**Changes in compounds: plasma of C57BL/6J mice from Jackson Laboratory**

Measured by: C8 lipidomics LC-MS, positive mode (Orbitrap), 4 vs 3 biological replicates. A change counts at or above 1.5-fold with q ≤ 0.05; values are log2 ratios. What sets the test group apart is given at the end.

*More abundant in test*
{"molecule": "Cer 18:1;O2/16:0", "log2_fold_change": "+1.8"}
{"molecule": "DG 36:1", "log2_fold_change": "+1.8"}
{"molecule": "DG 38:5", "log2_fold_change": "+1.6"}
{"molecule": "SM 18:1;O2/14:0", "log2_fold_change": "+1.6"}
{"molecule": "SM 18:1;O2/18:2", "log2_fold_change": "+1.5"}
{"molecule": "PC 38:4", "log2_fold_change": "+1.3"}
{"molecule": "SM 18:1;O2/20:0", "log2_fold_change": "+1.1"}
{"molecule": "TG 52:0", "log2_fold_change": "+1.0"}
{"molecule": "PC P-36:0 or PC O-36:1", "log2_fold_change": "+0.9"}
{"molecule": "PC 36:0", "log2_fold_change": "+0.9"}
{"molecule": "PE P-38:4 or PE O-38:5", "log2_fold_change": "+0.9"}
{"molecule": "PE P-36:4 or PE O-36:5", "log2_fold_change": "+0.8"}
{"molecule": "TG 52:1", "log2_fold_change": "+0.8"}
{"molecule": "PC 36:4", "log2_fold_change": "+0.8"}
{"molecule": "Cer 18:1;O2/22:0", "log2_fold_change": "+0.8"}
{"molecule": "CE 20:4", "log2_fold_change": "+0.8"}
{"molecule": "PC 34:0", "log2_fold_change": "+0.7"}
{"molecule": "LPC 20:4", "log2_fold_change": "+0.7"}
{"molecule": "SM 18:1;O2/18:0", "log2_fold_change": "+0.7"}

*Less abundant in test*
{"metabolite": "PC P-36:5", "log2_fold_change": -4.7}
{"metabolite": "TG 52:7", "log2_fold_change": -4.4}
{"metabolite": "CE 20:5", "log2_fold_change": -2.5}
{"metabolite": "CE 22:4", "log2_fold_change": -2.1}
{"metabolite": "TG 54:8", "log2_fold_change": -2.0}
{"metabolite": "TG 54:7", "log2_fold_change": -1.8}
{"metabolite": "TG 56:8", "log2_fold_change": -1.5}
{"metabolite": "PS 34:0", "log2_fold_change": -1.5}
{"metabolite": "TG 56:9", "log2_fold_change": -1.4}
{"metabolite": "TG 58:11", "log2_fold_change": -1.3}
{"metabolite": "TG 52:6", "log2_fold_change": -1.2}
{"metabolite": "TG 58:8", "log2_fold_change": -1.2}
{"metabolite": "TG 60:12", "log2_fold_change": -1.2}
{"metabolite": "TG 50:4", "log2_fold_change": -1.1}
{"metabolite": "TG 52:5", "log2_fold_change": -1.1}
{"metabolite": "TG 56:7", "log2_fold_change": -1.0}
{"metabolite": "TG 50:3", "log2_fold_change": -0.9}
{"metabolite": "PE 38:6", "log2_fold_change": -0.9}
{"metabolite": "CE 16:1", "log2_fold_change": -0.9}
{"metabolite": "PS 18:0_22:6", "log2_fold_change": -0.9}
{"metabolite": "LPE 22:6", "log2_fold_change": -0.8}
{"metabolite": "TG 58:7", "log2_fold_change": -0.8}
{"metabolite": "LPE 16:0", "log2_fold_change": -0.8}
{"metabolite": "PC P-34:1 or PC O-34:2", "log2_fold_change": -0.7}
{"metabolite": "PC 32:1", "log2_fold_change": -0.7}
{"metabolite": "TG 52:4", "log2_fold_change": -0.6}
{"metabolite": "PC 34:1", "log2_fold_change": -0.6}

The comparison: high-fat diet with placebo vs chow diet. C57BL/6J mice were fed a lard-based high-fat diet with 60% of calories from fat from 7 to 11 weeks of age and given placebo drinking water. They are compared with mice of the same strain kept on grain-based chow. C57BL/6J mice are prone to obesity and insulin resistance on such diets. Plasma lipids were measured by C8 reversed-phase LC-MS in positive ion mode after a 2-hour fast.

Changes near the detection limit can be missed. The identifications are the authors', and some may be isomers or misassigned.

The steepest falls are in lipids carrying highly unsaturated, likely omega-3 chains, including PC P-36:5, TG 52:7 and CE 20:5, consistent with the change from chow to a lard-based diet. Ceramide Cer 18:1;O2/16:0, diacylglycerols (DG 36:1, DG 38:5) and several sphingomyelins rise. The two diets differ in fat source, carbohydrate and fibre as well as in fat content, and the chow mice received no placebo water.